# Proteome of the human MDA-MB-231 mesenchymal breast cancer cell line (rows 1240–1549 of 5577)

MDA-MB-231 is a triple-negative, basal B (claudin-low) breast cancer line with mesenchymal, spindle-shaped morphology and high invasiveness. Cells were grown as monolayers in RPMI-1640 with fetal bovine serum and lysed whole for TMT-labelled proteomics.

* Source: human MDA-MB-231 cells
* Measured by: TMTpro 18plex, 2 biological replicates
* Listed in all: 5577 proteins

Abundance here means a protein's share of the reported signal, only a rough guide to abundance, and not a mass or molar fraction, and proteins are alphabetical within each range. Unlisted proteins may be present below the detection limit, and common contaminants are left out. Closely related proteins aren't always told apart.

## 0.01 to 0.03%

| Gene name | Description |
| --- | --- |
| AAAS | Aladin |
| AATF | Protein AATF |
| ACAA2 | 3-ketoacyl-CoA thiolase, mitochondrial |
| ACAT1 | Acetyl-CoA acetyltransferase, mitochondrial |
| ACTR10 | Actin-related protein 10 |
| AGPS | Alkyldihydroxyacetonephosphate synthase, peroxisomal |
| AIMP2 | Aminoacyl tRNA synthase complex-interacting multifunctional protein 2 |
| AIP | AH receptor-interacting protein |
| AKR1A1 | Aldo-keto reductase family 1 member A1 |
| ALCAM | CD166 antigen |
| ALDH1B1 | Aldehyde dehydrogenase X, mitochondrial |
| ANP32E | Acidic leucine-rich nuclear phosphoprotein 32 family member E |
| ANXA11 | Annexin A11 |
| ANXA4 | Annexin A4 |
| ANXA7 | Annexin A7 |
| ARHGAP35 | Rho GTPase-activating protein 35 |
| ARL3 | ADP-ribosylation factor-like protein 3 |
| ARPC1A | Actin-related protein 2/3 complex subunit 1A |
| ASPH | Aspartyl/asparaginyl beta-hydroxylase |
| ATAD1 | Outer mitochondrial transmembrane helix translocase |
| ATM | Serine-protein kinase ATM |
| ATP13A1 | Endoplasmic reticulum transmembrane helix translocase |
| ATP5F1C | ATP synthase F(1) complex subunit gamma, mitochondrial |
| ATP5PD | ATP synthase peripheral stalk subunit d, mitochondrial |
| BCAT2 | Branched-chain-amino-acid aminotransferase, mitochondrial |
| BLTP2 | Bridge-like lipid transfer protein family member 2 |
| BLVRA | Biliverdin reductase A |
| BRAT1 | Integrator complex assembly factor BRAT1 |
| CALU | Calumenin |
| CAPZB | F-actin-capping protein subunit beta |
| CAST | Calpastatin |
| CBX3 | Chromobox protein homolog 3 |
| CCDC47 | PAT complex subunit CCDC47 |
| CCDC6 | Coiled-coil domain-containing protein 6 |
| CCNB1 | G2/mitotic-specific cyclin-B1 |
| CDC23 | Cell division cycle protein 23 homolog |
| CDC27 | Cell division cycle protein 27 homolog |
| CDK2 | Cyclin-dependent kinase 2 |
| CDK5 | Cyclin-dependent kinase 5 |
| CELF1 | CUGBP Elav-like family member 1 |
| CFDP1 | Craniofacial development protein 1 |
| CHORDC1 | Cysteine and histidine-rich domain-containing protein 1 |
| CHTF18 | Chromosome transmission fidelity protein 18 homolog |
| CNOT9 | CCR4-NOT transcription complex subunit 9 |
| CNP | 2',3'-cyclic-nucleotide 3'-phosphodiesterase |
| COG1 | Conserved oligomeric Golgi complex subunit 1 |
| COG3 | Conserved oligomeric Golgi complex subunit 3 |
| COMT | Catechol O-methyltransferase |
| COPS5 | COP9 signalosome complex subunit 5 |
| CPNE3 | Copine-3 |
| CPSF1 | Cleavage and polyadenylation specificity factor subunit 1 |
| CPSF2 | Cleavage and polyadenylation specificity factor subunit 2 |
| CPSF7 | Cleavage and polyadenylation specificity factor subunit 7 |
| CRYBG1 | Beta/gamma crystallin domain-containing protein 1 |
| CSNK2A2 | Casein kinase II subunit alpha' |
| CTR9 | RNA polymerase-associated protein CTR9 homolog |
| CTSC | Dipeptidyl peptidase 1 |
| CWF19L1 | CWF19-like protein 1 |
| CYB5R3 | NADH-cytochrome b5 reductase 3 |
| CYCS | Cytochrome c |
| CYFIP1 | Cytoplasmic FMR1-interacting protein 1 |
| DBN1 | Drebrin |
| DCTD | Deoxycytidylate deaminase |
| DCUN1D1 | DCN1-like protein 1 |
| DDAH1 | N(G),N(G)-dimethylarginine dimethylaminohydrolase 1 |
| DERA | Deoxyribose-phosphate aldolase |
| DFFA | DNA fragmentation factor subunit alpha |
| DIP2B | Disco-interacting protein 2 homolog B |
| DNAJA2 | DnaJ homolog subfamily A member 2 |
| DNAJB6 | DnaJ homolog subfamily B member 6 |
| DNPEP | Aspartyl aminopeptidase |
| DPP9 | Dipeptidyl peptidase 9 |
| ECH1 | Delta(3,5)-Delta(2,4)-dienoyl-CoA isomerase, mitochondrial |
| ECI2 | Enoyl-CoA delta isomerase 2 |
| EEF1A2 | Elongation factor 1-alpha 2 |
| EEF1E1 | Eukaryotic translation elongation factor 1 epsilon-1 |
| EFL1 | Elongation factor-like GTPase 1 |
| EHD2 | EH domain-containing protein 2 |
| EIF2B5 | Translation initiation factor eIF2B subunit epsilon |
| EIF2S3 | Eukaryotic translation initiation factor 2 subunit 3 |
| EML4 | Echinoderm microtubule-associated protein-like 4 |
| ENPP1 | Ectonucleotide pyrophosphatase/phosphodiesterase family member 1 |
| EPS8L2 | Epidermal growth factor receptor kinase substrate 8-like protein 2 |
| ERP44 | Endoplasmic reticulum resident protein 44 |
| ESPL1 | Separin |
| ETFA | Electron transfer flavoprotein subunit alpha, mitochondrial |
| EXOSC2 | Exosome complex component RRP4 |
| EXOSC3 | Exosome complex component RRP40 |
| EXOSC5 | Exosome complex component RRP46 |
| FADS2 | Acyl-CoA 6-desaturase |
| FAM83H | Protein FAM83H |
| FAM98A | Protein FAM98A |
| FCHO2 | F-BAR domain only protein 2 |
| FKBP15 | FK506-binding protein 15 |
| FYTTD1 | UAP56-interacting factor |
| GALNT7 | N-acetylgalactosaminyltransferase 7 |
| GDI1 | Rab GDP dissociation inhibitor alpha |
| GFPT2 | Glutamine--fructose-6-phosphate aminotransferase [isomerizing] 2 |
| GGCT | Gamma-glutamylcyclotransferase |
| GIPC1 | PDZ domain-containing protein GIPC1 |
| GLMN | Glomulin |
| GLRX3 | Glutaredoxin-3 |
| GLS | Glutaminase kidney isoform, mitochondrial |
| GNA13 | Guanine nucleotide-binding protein subunit alpha-13 |
| GOLGA2 | Golgin subfamily A member 2 |
| GPD1L | Glycerol-3-phosphate dehydrogenase 1-like protein |
| GPHN | Gephyrin |
| GPS1 | COP9 signalosome complex subunit 1 |
| GSN | Gelsolin |
| GYS1 | Glycogen [starch] synthase, muscle |
| H1-10 | Histone H1.10 |
| HADH | Hydroxyacyl-coenzyme A dehydrogenase, mitochondrial |
| HEATR3 | HEAT repeat-containing protein 3 |
| HIP1R | Huntingtin-interacting protein 1-related protein |
| HMGB1 | High mobility group protein B1 |
| HSPB1 | Heat shock protein beta-1 |
| IDH1 | Isocitrate dehydrogenase [NADP] cytoplasmic |
| IFIT5 | Interferon-induced protein with tetratricopeptide repeats 5 |
| INTS13 | Integrator complex subunit 13 |
| ITCH | E3 ubiquitin-protein ligase Itchy homolog |
| ITGB4 | Integrin beta-4 |
| ITPRID2 | Protein ITPRID2 |
| JUP | Junction plakoglobin |
| KDM1A | Lysine-specific histone demethylase 1A |
| KDM3B | Lysine-specific demethylase 3B |
| KIF13B | Kinesin-like protein KIF13B |
| KIF23 | Kinesin-like protein KIF23 |
| KIFBP | KIF-binding protein |
| LAMB3 | Laminin subunit beta-3 |
| LBR | Delta(14)-sterol reductase LBR |
| LIG1 | DNA ligase 1 |
| LIMA1 | LIM domain and actin-binding protein 1 |
| LMAN2 | Vesicular integral-membrane protein VIP36 |
| LMO7 | LIM domain only protein 7 |
| LRRC40 | Leucine-rich repeat-containing protein 40 |
| LRRFIP1 | Leucine-rich repeat flightless-interacting protein 1 |
| MAP3K7 | Mitogen-activated protein kinase kinase kinase 7 |
| MCAM | Cell surface glycoprotein MUC18 |
| MCCC2 | Methylcrotonoyl-CoA carboxylase beta chain, mitochondrial |
| MCTS1 | Malignant T-cell-amplified sequence 1 |
| ME1 | NADP-dependent malic enzyme |
| MED1 | Mediator of RNA polymerase II transcription subunit 1 |
| MED23 | Mediator of RNA polymerase II transcription subunit 23 |
| MICAL2 | [F-actin]-monooxygenase MICAL2 |
| MIF | Macrophage migration inhibitory factor |
| MOB1B | MOB kinase activator 1B |
| MORC2 | ATPase MORC2 |
| MRPL1 | Large ribosomal subunit protein uL1m |
| MSTO1 | Protein misato homolog 1 |
| MTPAP | Poly(A) RNA polymerase, mitochondrial |
| NCAPD3 | Condensin-2 complex subunit D3 |
| NDUFV1 | NADH dehydrogenase [ubiquinone] flavoprotein 1, mitochondrial |
| NEDD4L | E3 ubiquitin-protein ligase NEDD4-like |
| NELFCD | Negative elongation factor C/D |
| NFKB1 | Nuclear factor NF-kappa-B p105 subunit |
| NIBAN1 | Protein Niban 1 |
| NIT2 | Omega-amidase NIT2 |
| NLN | Neurolysin, mitochondrial |
| NMT1 | Glycylpeptide N-tetradecanoyltransferase 1 |
| NOL10 | Nucleolar protein 10 |
| NOM1 | Nucleolar MIF4G domain-containing protein 1 |
| NOSIP | Nitric oxide synthase-interacting protein |
| NPLOC4 | Nuclear protein localization protein 4 homolog |
| NSD2 | Histone-lysine N-methyltransferase NSD2 |
| NUDT2 | Bis(5'-nucleosyl)-tetraphosphatase [asymmetrical] |
| NUDT5 | ADP-sugar pyrophosphatase |
| NUP50 | Nuclear pore complex protein Nup50 |
| NUP54 | Nucleoporin p54 |
| NUTF2 | Nuclear transport factor 2 |
| NVL | Nuclear valosin-containing protein-like |
| OGFR | Opioid growth factor receptor |
| ORC3 | Origin recognition complex subunit 3 |
| ORC5 | Origin recognition complex subunit 5 |
| OXCT1 | Succinyl-CoA:3-ketoacid coenzyme A transferase 1, mitochondrial |
| PALLD | Palladin |
| PARN | Poly(A)-specific ribonuclease PARN |
| PAWR | PRKC apoptosis WT1 regulator protein |
| PCK2 | Phosphoenolpyruvate carboxykinase [GTP], mitochondrial |
| PCYOX1 | Prenylcysteine oxidase 1 |
| PDAP1 | 28 kDa heat- and acid-stable phosphoprotein |
| PDCL3 | Phosducin-like protein 3 |
| PDLIM7 | PDZ and LIM domain protein 7 |
| PDXDC1 | Pyridoxal-dependent decarboxylase domain-containing protein 1 |
| PFDN6 | Prefoldin subunit 6 |
| PFKL | ATP-dependent 6-phosphofructokinase, liver type |
| PGAM5 | Serine/threonine-protein phosphatase PGAM5, mitochondrial |
| PGLS | 6-phosphogluconolactonase |
| PGP | Glycerol-3-phosphate phosphatase |
| PHC2 | Polyhomeotic-like protein 2 |
| PHF6 | PHD finger protein 6 |
| PHIP | PH-interacting protein |
| PI4KA | Phosphatidylinositol 4-kinase alpha |
| PKN1 | Serine/threonine-protein kinase N1 |
| PLCB3 | 1-phosphatidylinositol 4,5-bisphosphate phosphodiesterase beta-3 |
| PLOD1 | Procollagen-lysine,2-oxoglutarate 5-dioxygenase 1 |
| PLOD3 | Multifunctional procollagen lysine hydroxylase and glycosyltransferase LH3 |
| POLR3E | DNA-directed RNA polymerase III subunit RPC5 |
| PPIP5K2 | Inositol hexakisphosphate and diphosphoinositol-pentakisphosphate kinase 2 |
| PPP1R18 | Phostensin |
| PPP2R2A | Serine/threonine-protein phosphatase 2A 55 kDa regulatory subunit B alpha isoform |
| PPP3R1 | Calcineurin subunit B type 1 |
| PPP5C | Serine/threonine-protein phosphatase 5 |
| PRDX5 | Peroxiredoxin-5, mitochondrial |
| PRKCA | Protein kinase C alpha type |
| PRRC2A | Protein PRRC2A |
| PSMA3 | Proteasome subunit alpha type-3 |
| PSMB3 | Proteasome subunit beta type-3 |
| PSMB5 | Proteasome subunit beta type-5 |
| PSPC1 | Paraspeckle component 1 |
| PTK7 | Inactive tyrosine-protein kinase 7 |
| PTPA | Serine/threonine-protein phosphatase 2A activator |
| PUM1 | Pumilio homolog 1 |
| PUS7 | Pseudouridylate synthase 7 homolog |
| PXN | Paxillin |
| QRICH1 | Transcriptional regulator QRICH1 |
| RAB18 | Ras-related protein Rab-18 |
| RAB3GAP1 | Rab3 GTPase-activating protein catalytic subunit |
| RAB5C | Ras-related protein Rab-5C |
| RAB8A | Ras-related protein Rab-8A |
| RABGAP1 | Rab GTPase-activating protein 1 |
| RACGAP1 | Rac GTPase-activating protein 1 |
| RAD21 | Double-strand-break repair protein rad21 homolog |
| RAE1 | mRNA export factor RAE1 |
| RASA3 | Ras GTPase-activating protein 3 |
| RBM17 | Splicing factor 45 |
| RDH11 | Retinol dehydrogenase 11 |
| RDX | Radixin |
| RFC1 | Replication factor C subunit 1 |
| RGS10 | Regulator of G-protein signaling 10 |
| RNF40 | E3 ubiquitin-protein ligase BRE1B |
| RPL31 | Large ribosomal subunit protein eL31 |
| RPL35 | Large ribosomal subunit protein uL29 |
| RPL35A | Large ribosomal subunit protein eL33 |
| RPL37 | Large ribosomal subunit protein eL37 |
| RPP38 | Ribonuclease P protein subunit p38 |
| RTF1 | RNA polymerase-associated protein RTF1 homolog |
| SACS | Sacsin |
| SARNP | SAP domain-containing ribonucleoprotein |
| SCRN1 | Secernin-1 |
| SEC23IP | SEC23-interacting protein |
| SEPTIN10 | Septin-10 |
| SH3GLB1 | Endophilin-B1 |
| SHTN1 | Shootin-1 |
| SLC25A22 | Mitochondrial glutamate carrier 1 |
| SLIRP | SRA stem-loop-interacting RNA-binding protein, mitochondrial |
| SMARCC2 | SWI/SNF complex subunit SMARCC2 |
| SMC5 | Structural maintenance of chromosomes protein 5 |
| SNRNP70 | U1 small nuclear ribonucleoprotein 70 kDa |
| SNRPB | Small nuclear ribonucleoprotein-associated proteins B and B' |
| SPANXB1 | Sperm protein associated with the nucleus on the X chromosome B1 |
| SPC25 | Kinetochore protein Spc25 |
| SPTLC1 | Serine palmitoyltransferase 1 |
| SQOR | Sulfide:quinone oxidoreductase, mitochondrial |
| SRM | Spermidine synthase |
| SRP9 | Signal recognition particle 9 kDa protein |
| SRPK1 | SRSF protein kinase 1 |
| STAMBPL1 | AMSH-like protease |
| STT3B | Dolichyl-diphosphooligosaccharide--protein glycosyltransferase subunit STT3B |
| STXBP1 | Syntaxin-binding protein 1 |
| SUN1 | SUN domain-containing protein 1 |
| SUPV3L1 | ATP-dependent RNA helicase SUPV3L1, mitochondrial |
| SYNJ2 | Synaptojanin-2 |
| TBC1D13 | TBC1 domain family member 13 |
| TBC1D15 | TBC1 domain family member 15 |
| TBL1XR1 | F-box-like/WD repeat-containing protein TBL1XR1 |
| TCAF1 | TRPM8 channel-associated factor 1 |
| TELO2 | Telomere length regulation protein TEL2 homolog |
| TEX10 | Testis-expressed protein 10 |
| TFAM | Transcription factor A, mitochondrial |
| THOC3 | THO complex subunit 3 |
| THUMPD3 | tRNA (guanine(6)-N(2))-methyltransferase THUMP3 |
| TJP1 | Tight junction protein 1 |
| TNPO2 | Transportin-2 |
| TNS3 | Tensin-3 |
| TOMM22 | Mitochondrial import receptor subunit TOM22 homolog |
| TPD52L2 | Tumor protein D54 |
| TRAPPC11 | Trafficking protein particle complex subunit 11 |
| TRIP13 | Pachytene checkpoint protein 2 homolog |
| TRMT6 | tRNA (adenine(58)-N(1))-methyltransferase non-catalytic subunit TRM6 |
| TRNT1 | CCA tRNA nucleotidyltransferase 1, mitochondrial |
| TSEN34 | tRNA-splicing endonuclease subunit Sen34 |
| TSNAX | Translin-associated protein X |
| UBE2L3 | Ubiquitin-conjugating enzyme E2 L3 |
| UBE3A | Ubiquitin-protein ligase E3A |
| UBL4A | Ubiquitin-like protein 4A |
| UBLCP1 | Ubiquitin-like domain-containing CTD phosphatase 1 |
| UBR2 | E3 ubiquitin-protein ligase UBR2 |
| UCHL3 | Ubiquitin carboxyl-terminal hydrolase isozyme L3 |
| UCHL5 | Ubiquitin carboxyl-terminal hydrolase isozyme L5 |
| UFD1 | Ubiquitin recognition factor in ER-associated degradation protein 1 |
| UQCRC1 | Cytochrome b-c1 complex subunit 1, mitochondrial |
| USP39 | Ubiquitin carboxyl-terminal hydrolase 39 |
| USP47 | Ubiquitin carboxyl-terminal hydrolase 47 |
| USP5 | Ubiquitin carboxyl-terminal hydrolase 5 |
| UTP18 | U3 small nucleolar RNA-associated protein 18 homolog |
| UTP25 | U3 small nucleolar RNA-associated protein 25 homolog |
| VAC14 | Protein VAC14 homolog |
| VAPA | Vesicle-associated membrane protein-associated protein A |
| VAT1 | Synaptic vesicle membrane protein VAT-1 homolog |
| VPS50 | Syndetin |
| VWA8 | von Willebrand factor A domain-containing protein 8 |
| WAPL | Wings apart-like protein homolog |
| WASHC5 | WASH complex subunit 5 |
| WDR12 | Ribosome biogenesis protein WDR12 |
| WDR6 | tRNA (34-2'-O)-methyltransferase regulator WDR6 |
| WRNIP1 | ATPase WRNIP1 |
| XPO4 | Exportin-4 |
| YLPM1 | YLP motif-containing protein 1 |
| YWHAB | 14-3-3 protein beta/alpha |
| ZMYM4 | Zinc finger MYM-type protein 4 |